**Proteome of growing versus nitrogen-starved Pseudomonas aeruginosa PA14 (rows 1–243 of 2922)**

Pseudomonas aeruginosa UCBPP-PA14 was sampled in exponential growth, 7 hours after being returned to minimal medium containing both succinate and ammonium. These growing cells are compared with cells held for 48 hours in minimal medium lacking nitrogen. Before regrowth, the growing cells had also passed through nitrogen starvation and then 24 hours of carbon starvation.

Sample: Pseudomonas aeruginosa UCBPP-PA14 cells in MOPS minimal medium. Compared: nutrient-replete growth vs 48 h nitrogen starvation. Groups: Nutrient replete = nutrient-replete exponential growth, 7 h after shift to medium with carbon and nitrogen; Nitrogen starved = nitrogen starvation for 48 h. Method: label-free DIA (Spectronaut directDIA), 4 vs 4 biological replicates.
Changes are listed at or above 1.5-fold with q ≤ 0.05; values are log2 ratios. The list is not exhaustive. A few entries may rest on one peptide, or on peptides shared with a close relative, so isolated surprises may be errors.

Of 4472 proteins tested, 1506 were higher and 1416 lower in “Nutrient replete” than in “Nitrogen starved”.

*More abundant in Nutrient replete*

| gene name | protein | log2 fold change | same direction in |
| --- | --- | --- | --- |
| PA14_72220 | Amino acid abc transporter substrate-binding paat family protein | +8.8 | 4/4 |
| exoU | ExoU | +7.9 | 4/4 |
| cobQ | Cobyric acid synthase | +7.5 | 4/4 |
| PA14_33120 | Uncharacterized protein | +7.5 | 4/4 |
| ftsQ | Cell division protein FtsQ | +7.5 | 4/4 |
| PA14_08540 | Putative metallopeptidase | +7.4 | 4/4 |
| PA14_33520 | Putative thioesterase | +7.4 | 4/4 |
| PA14_08500 | Putative integral membrane protein | +7.4 | 4/4 |
| gdhA | Glutamate dehydrogenase | +7.3 | 4/4 |
| nemO | Heme oxygenase | +7.3 | 4/4 |
| PA14_26485 | Probable oxidoreductase | +7.2 | 4/4 |
| PA14_56840 | Putative thiol oxidoreductase | +7.1 | 4/4 |
| PA14_47000 | Putative oxidoreductase, FMN-binding | +7.1 | 4/4 |
| pvdH | L-2,4-diaminobutyrate:2-ketoglutarate 4-aminotransferase, PvdH | +6.9 | 4/4 |
| pvdA | L-ornithine N5-oxygenase | +6.8 | 4/4 |
| popD | Translocator outer membrane protein PopD | +6.8 | 4/4 |
| hisC2 | Histidinol-phosphate aminotransferase | +6.8 | 4/4 |
| gpW | Putative baseplate assembly protein W | +6.6 | 4/4 |
| PA14_18810 | HOASN domain-containing protein | +6.6 | 4/4 |
| pirS | Histidine kinase | +6.5 | 4/4 |
| thiC | Phosphomethylpyrimidine synthase | +6.5 | 4/4 |
| PA14_40030 | Putative enzyme | +6.4 | 4/4 |
| PA14_18860 | Methyltranfer_dom domain-containing protein | +6.4 | 4/4 |
| PA14_69300 | Putative iron permease protein | +6.3 | 4/4 |
| pscC | Type 3 secretion system secretin | +6.3 | 4/4 |
| PA14_70780 | Putative peptidase | +6.3 | 4/4 |
| PA14_48400 | Uncharacterized protein | +6.2 | 4/4 |
| tex | Putative transcriptional accessory protein | +6.1 | 4/4 |
| fiuR | Putative transmembrane sensor | +6.1 | 4/4 |
| dsbC | Thiol:disulfide interchange protein | +6.0 | 4/4 |
| popB | Translocator protein PopB | +6.0 | 4/4 |
| PA14_08060 | Putative tail fiber assembly protein | +6.0 | 4/4 |
| mgtA | Magnesium-transporting ATPase, P-type 1 | +5.8 | 4/4 |
| mltB1 | Soluble and membrane-bound lytic transglycosylase | +5.8 | 4/4 |
| PA14_33770 | Putative ABC export system, membrane fusion protein | +5.8 | 4/4 |
| gpD | Putative phage late control gene D protein | +5.7 | 4/4 |
| PA14_27120 | Uncharacterized protein | +5.7 | 4/4 |
| gabP | Gamma-aminobutyrate permease | +5.7 | 4/4 |
| PA14_40010 | Uncharacterized protein | +5.6 | 4/4 |
| PA14_26165 | Uncharacterized protein | +5.6 | 4/4 |
| tauD | TauD | +5.5 | 4/4 |
| PA14_12640 | Uncharacterized protein | +5.5 | 4/4 |
| PA14_25140 | Uncharacterized protein | +5.5 | 4/4 |
| PA14_29320 | Putative NADH dehydrogenase, FAD-containing subunit | +5.5 | 4/4 |
| cyoB | Cytochrome bo(3) ubiquinol oxidase subunit 1 | +5.5 | 4/4 |
| PA14_50810 | Probable outer membrane protein | +5.5 | 4/4 |
| pchR | Transcriptional regulator PchR | +5.4 | 4/4 |
| nrdB | Ribonucleoside-diphosphate reductase subunit beta | +5.4 | 4/4 |
| PA14_53880 | PepSY domain-containing protein | +5.4 | 4/4 |
| pvdO | PvdO | +5.3 | 4/4 |
| pvdQ | Penicillin acylase-related protein | +5.3 | 4/4 |
| PA14_50860 | Collagen-like protein | +5.3 | 4/4 |
| PA14_08050 | Putative tail fiber protein | +5.2 | 4/4 |
| PA14_71830 | DUF3142 domain-containing protein | +5.2 | 4/4 |
| spcU | SpcU | +5.2 | 4/4 |
| PA14_08030 | Putative phage baseplate assembly protein | +5.2 | 4/4 |
| PA14_37660 | LysR-type transcriptional regulator | +5.2 | 4/4 |
| PA14_27490 | Uncharacterized protein | +5.1 | 4/4 |
| PA14_18820 | HOASN domain-containing protein | +5.1 | 4/4 |
| PA14_40040 | Putative penicillin acylase | +5.0 | 4/4 |
| PA14_68290 | Probable C4-dicarboxylate transporter | +4.9 | 4/4 |
| PA14_40050 | N-acetyltransferase domain-containing protein | +4.9 | 4/4 |
| cobH | Precorrin isomerase CobH | +4.9 | 4/4 |
| estX | Putative esterase | +4.8 | 4/4 |
| ssuD | Alkanesulfonate monooxygenase | +4.8 | 4/4 |
| PA14_47390 | Putative transmembrane sensor | +4.8 | 4/4 |

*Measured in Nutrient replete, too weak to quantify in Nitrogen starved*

| gene | description | replicates detected |
| --- | --- | --- |
| pcrH | Regulatory protein PcrH | 4/4 |
| pcrV | Type III secretion protein PcrV | 4/4 |
| panD | Aspartate 1-decarboxylase | 4/4 |
| PA14_08210 | Putative major tail protein V | 4/4 |
| PA14_03320 | Phosphoribosyl transferase-like protein | 4/4 |
| exsC | Exoenzyme S synthesis protein C | 4/4 |
| pscB | Type III export apparatus protein | 4/4 |
| PA14_64620 | Putative oxidoreductase | 4/4 |
| PA14_04680 | Putative phosphate acyltransferase | 4/4 |
| PA14_71850 | cyclic-guanylate-specific phosphodiesterase | 4/4 |
| ftsW | Probable peptidoglycan glycosyltransferase FtsW | 4/4 |
| PA14_03380 | Uncharacterized protein | 4/4 |
| PA14_43030 | Type VI secretion system contractile sheath large subunit | 4/4 |
| PA14_58600 | Sel1 repeat family protein | 4/4 |
| PA14_39990 | Putative desaturase | 4/4 |
| PA14_60090 | Uncharacterized protein | 4/4 |
| PA14_00590 | Putative lipoprotein | 4/4 |
| pscL | Type III export protein PscL | 4/4 |
| ftsL | Cell division protein FtsL | 4/4 |
| pvdG | PvdG | 4/4 |
| JF1 | Putative phage-related protein, tail component | 4/4 |
| PA14_50650 | N-acetyltransferase domain-containing protein | 4/4 |
| PA14_14330 | Probable chaperone | 4/4 |
| PA14_18830 | Adenylosuccinate lyase | 4/4 |
| PA14_52330 | Uncharacterized protein | 4/4 |
| pscQ | Translocation protein in type III secretion | 4/4 |
| PA14_24630 | Topoisomerase II | 4/4 |
| PA14_18300 | UDP-glucose 6-dehydrogenase | 4/4 |
| pscE | Type III export protein PscE | 4/4 |
| PA14_43040 | Type VI secretion system contractile sheath small subunit | 4/4 |
| PA14_63130 | DUF155 domain-containing protein | 4/4 |
| PA14_42410 | T3SS_ExsE domain-containing protein | 4/4 |
| PA14_68100 | Methyltranfer_dom domain-containing protein | 4/4 |
| PA14_00580 | Putative lipoprotein | 4/4 |
| pscP | Translocation protein in type III secretion | 4/4 |
| PA14_34930 | Putative phycobiliprotein | 4/4 |
| PA14_39830 | Putative membrane protein | 4/4 |
| PA14_08310 | Uncharacterized protein | 4/4 |
| PA14_10830 | Putative transcriptional regulator, LysR family | 4/4 |
| PA14_64610 | Putative fatty acid desaturase | 4/4 |
| yycJ | Putative metal-dependent hydrolase | 4/4 |
| PA14_29680 | Alpha/beta hydrolase | 4/4 |
| PA14_08120 | Putative tail length determinator protein | 4/4 |
| PA14_47920 | Putative binding protein component of ABC transporter | 4/4 |
| fepB | Ferrienterobactin-binding periplasmic protein FepB | 4/4 |
| pcr2 | Putative type III secretion protein | 4/4 |
| PA14_39480 | AAA_13 domain-containing protein | 4/4 |
| PA14_48440 | Putative NAD(P)H dehydrogenase | 4/4 |
| PA14_38090 | Putative pseudouridylate synthase | 4/4 |
| PA14_04180 | BOF domain-containing protein | 4/4 |
| PA14_13380 | DUF4123 domain-containing protein | 4/4 |
| PA14_48790 | Putative lipoprotein | 4/4 |
| PA14_69900 | Putative signal transduction protein | 4/4 |
| PA14_55760 | Beta-ketoadipyl CoA thiolase | 4/4 |
| fleS | Histidine kinase | 4/4 |
| thiS | Thiamine biosynthesis protein ThiS | 4/4 |
| PA14_42940 | Putative lipoprotein | 4/4 |
| PA14_54820 | Murein L,D-transpeptidase catalytic domain family protein | 4/4 |
| PA14_41790 | DUF6160 domain-containing protein | 4/4 |
| tauB | Taurine import ATP-binding protein TauB | 4/4 |
| PA14_03340 | Uncharacterized protein | 4/4 |
| PA14_08250 | Putative phage minor tail protein | 4/4 |
| mexE | Putative RND efflux membrane fusion protein | 4/4 |
| PA14_03290 | Possible transposase | 4/4 |
| yeaS | Putative transmembrane protein | 4/4 |
| yjaB | Putative acetyltransferase | 4/4 |
| PA14_07400 | Uncharacterized protein | 4/4 |

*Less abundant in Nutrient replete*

| gene | description | log2 fold change | same direction in |
| --- | --- | --- | --- |
| PA14_12260 | Uncharacterized protein | -9.9 | 4/4 |
| PA14_36520 | Hemerythrin domain-containing protein | -9.6 | 4/4 |
| rmf | Ribosome modulation factor | -9.2 | 4/4 |
| rhlA | Rhamnosyltransferase chain A | -8.5 | 2/2 |
| PA14_36820 | Stress-induced protein | -8.0 | 3/3 |
| PA14_16680 | Pilin assembly protein | -7.6 | 4/4 |
| PA14_36670 | DUF72 domain-containing protein | -7.6 | 3/3 |
| PA14_07200 | Uncharacterized protein | -7.5 | 2/2 |
| PA14_11730 | Possible protein kinase | -7.5 | 4/4 |
| phaI | Putative poly(Hydroxyalcanoate) granule associated protein | -7.2 | 4/4 |
| PA14_40300 | Phosphotransferase system, HPr-related protein | -6.7 | 4/4 |
| PA14_40260 | Bacterial Ig domain-containing protein | -6.6 | 2/2 |
| nirS | Nitrite reductase | -6.5 | 2/2 |
| PA14_36870 | Putative short-chain dehydrogenase | -6.4 | 4/4 |
| PA14_60560 | DksA C4-type domain-containing protein | -6.4 | 3/3 |
| PA14_36830 | Uncharacterized protein | -6.4 | 2/2 |
| PA14_42140 | Putative transglutaminase-like domain protein | -6.3 | 4/4 |
| opdB | Putative porin | -6.1 | 2/2 |
| PA14_42150 | Alpha-E domain-containing protein | -6.1 | 4/4 |
| phzB2 | Phenazine biosynthesis protein PhzB 2 | -6.0 | 2/2 |
| PA14_14300 | Putative zinc-binding oxidoreductase | -6.0 | 4/4 |
| nasT | Response regulator NasT | -6.0 | 3/3 |
| PA14_36480 | Uncharacterized protein | -5.6 | 2/2 |
| PA14_36880 | Putative ompetence-damaged protein | -5.6 | 4/4 |
| PA14_50020 | Peptidase C39 domain-containing protein | -5.6 | 4/4 |
| PA14_35240 | CTP synthase (glutamine hydrolyzing) | -5.5 | 3/3 |
| PA14_33960 | Phage_base_V domain-containing protein | -5.4 | 4/4 |
| PA14_62250 | TfoX_C domain-containing protein | -5.4 | 3/3 |
| PA14_37745 | Probable carbamoyl transferase | -5.4 | 4/4 |
| PA14_01690 | Putative permease of ABC transporter | -5.4 | 2/2 |
| PA14_19710 | Putative hydrolase, alpha/beta fold family | -5.3 | 4/4 |
| PA14_26780 | DUF2897 family protein | -5.2 | 4/4 |
| PA14_42860 | Bacteriohemerythrin | -5.2 | 3/3 |
| PA14_72260 | Putative acetyltransferase | -5.1 | 4/4 |
| PA14_36910 | NHEJ DNA polymerase | -5.1 | 4/4 |
| PA14_40110 | Secreted protein | -5.1 | 4/4 |
| mexG | Putative membrane protein | -5.0 | 4/4 |
| coxA | Cytochrome c oxidase subunit 1 | -5.0 | 4/4 |
| PA14_12680 | Possible short-chain dehydrogenase | -5.0 | 4/4 |
| PA14_33160 | Uncharacterized protein PA14_33160 | -5.0 | 4/4 |
| PA14_36660 | Putative Zn-dependent alcohol dehydrogenase | -4.9 | 4/4 |
| PA14_36620 | DUF2934 domain-containing protein | -4.9 | 4/4 |
| PA14_46760 | MoaD/ThiS family protein | -4.9 | 2/2 |
| ligT | RNA 2',3'-cyclic phosphodiesterase | -4.9 | 4/4 |
| pmtA | Phospholipid methyltransferase | -4.9 | 4/4 |
| PA14_28410 | Lipoprotein | -4.9 | 4/4 |
| PA14_54080 | Transgly domain-containing protein | -4.9 | 4/4 |
| pslN | Putative DNA topoisomerase | -4.8 | 3/3 |
| PA14_42160 | Circularly permuted ATP-grasp type 2 domain-containing protein | -4.8 | 4/4 |
| PA14_27930 | PilZ domain-containing protein | -4.8 | 4/4 |
| plcR | Phospholipase accessory protein PlcR | -4.8 | 4/4 |
| pa1L | PA-I galactophilic lectin | -4.7 | 4/4 |
| phaC2 | Poly(3-hydroxyalkanoic acid) synthase 2 | -4.7 | 4/4 |
| cpbD | Chitin-binding protein CbpD | -4.7 | 4/4 |
| PA14_37340 | Glyoxylate carboligase | -4.7 | 4/4 |
| PA14_27675 | Uncharacterized protein | -4.6 | 4/4 |
| PA14_36530 | DUF2383 domain-containing protein | -4.6 | 4/4 |
| vanA | Vanillate O-demethylase oxygenase subunit | -4.6 | 4/4 |
| chiC | Chitinase | -4.6 | 4/4 |
| PA14_41500 | Putative lyase | -4.6 | 4/4 |
| soxG | Sarcosine oxidase gamma subunit | -4.6 | 3/3 |
| amaB | N-carbamoyl-beta-alanine amidohydrolase | -4.6 | 4/4 |
| bkdA1 | 2-oxoisovalerate dehydrogenase subunit alpha | -4.6 | 4/4 |
| PA14_21670 | Secreted protein | -4.6 | 4/4 |
| PA14_64280 | Putative branched-chain amino acid ABC transporter, permease protein | -4.5 | 4/4 |
| PA14_11140 | Putative nonribosomal peptide synthetase | -4.5 | 4/4 |

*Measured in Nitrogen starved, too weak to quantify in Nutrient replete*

| gene name | protein | replicates detected |
| --- | --- | --- |
| PA14_36410 | Yip1 domain-containing protein | 4/4 |
| PA14_36680 | Putative metal-dependent hydrolase | 4/4 |
| PA14_55840 | DUF3613 domain-containing protein | 4/4 |
| PA14_18100 | Uncharacterized protein | 4/4 |
| PA14_37320 | Putative outer membrane protein | 4/4 |
| PA14_72060 | YjiS-like domain-containing protein | 4/4 |
| nirB | Assimilatory nitrite reductase large subunit | 4/4 |
| PA14_01680 | Putative permease of ABC transporter | 4/4 |
| PA14_60520 | Cation transporter | 4/4 |
| PA14_49860 | Uncharacterized protein | 4/4 |
| PA14_61380 | Uncharacterized protein | 4/4 |
| ybhO | Cardiolipin synthase B | 4/4 |
| nasA | Assimilatory nitrate reductase | 4/4 |
| PA14_06230 | Putative cytosine/uracil/thiamine/allantoin permeases | 4/4 |
| PA14_00650 | Cupin domain-containing protein | 4/4 |
| napF | Ferredoxin-type protein NapF | 4/4 |
| antB | Anthranilate dioxygenase small subunit | 4/4 |
| PA14_49750 | Probable MFS transporter | 4/4 |
| nirD | Assimilatory nitrite reductase small subunit | 4/4 |
| PA14_56930 | Methyltransf_25 domain-containing protein | 4/4 |
| PA14_35900 | Putative dehydrogenase | 4/4 |
| PA14_31450 | Uncharacterized protein | 4/4 |
| PA14_56430 | Putative transcriptional regulator | 4/4 |
| PA14_31360 | DUF1641 domain-containing protein | 4/4 |
| PA14_36700 | Putative membrane protein | 4/4 |
| PA14_42030 | Gluconolaconase | 4/4 |
| PA14_03590 | Putative membrane protein | 4/4 |
| PA14_70330 | Putative oxidoreductase | 4/4 |
| PA14_36650 | CBS domain-containing protein | 4/4 |
| PA14_39540 | Putative ferredoxin | 4/4 |
| PA14_32310 | Uncharacterized protein | 4/4 |
| PA14_37870 | Putative peptide ABC transporter, permease protein | 4/4 |
| PA14_61550 | Spore coat protein U/FanG domain-containing protein | 4/4 |
| PA14_64990 | Putative phospholipase | 4/4 |
| PA14_20480 | Secreted protein | 4/4 |
| PA14_20060 | DUF3509 domain-containing protein | 4/4 |
| PA14_36360 | Putative small intergral membrane protein | 4/4 |
| PA14_13210 | DUF2188 domain-containing protein | 4/4 |
| PA14_37730 | Putative TonB dependent receptor | 4/4 |
| PA14_58800 | Uncharacterized protein | 4/4 |
| PA14_35980 | Putative acyl-CoA dehydrogenase | 4/4 |
| yfiM | Putative outer membrane lipoprotein | 4/4 |
| soxD | Sarcosine oxidase delta subunit | 4/4 |
| trbI | TrbI-like protein | 4/4 |

Growth versus starvation reshapes much of the proteome, and ribosomal proteins as a group are higher in growing cells. Ribosome modulation factor Rmf, the PHA granule protein PhaI, the rhamnolipid enzyme RhlA and the phenazine enzyme PhzB2 are far lower during growth. Type III secretion components (PcrV, PcrH, ExsC, PscB, PscC, PopD and the toxin ExoU) and pyoverdine synthesis enzymes (PvdA, PvdH) are higher or only detected in growing cells.